== Caenorhabditis elegans smap-1 (Arf-GAP domain-containing protein) [O18181] ==

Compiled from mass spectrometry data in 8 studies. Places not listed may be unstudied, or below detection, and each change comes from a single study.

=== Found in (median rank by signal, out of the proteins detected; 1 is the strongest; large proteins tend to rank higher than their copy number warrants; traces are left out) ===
• whole organism; #1600 of 5100 (3 studies, 1300 to 2100)
• intestine; #1200 of 2200 (1 study)
• whole body; #1800 of 3500 (2 studies, 1300 to 2300)
• whole animal; #2200 of 4700 (2 studies, 2100 to 2300)